Title: Oryctolagus cuniculus Peptidyl-prolyl cis-trans isomerase (PPIB) [G1T2F2]

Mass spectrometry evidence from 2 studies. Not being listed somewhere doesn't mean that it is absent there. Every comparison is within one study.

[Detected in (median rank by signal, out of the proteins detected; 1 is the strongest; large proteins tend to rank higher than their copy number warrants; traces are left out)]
heart left ventricle; #840 of 4300 (1 study)
liver; #480 of 1100 (1 study)
liver (Oryctolagus cuniculus with Rabbit haemorrhagic disease virus); #630 of 1200 (1 study)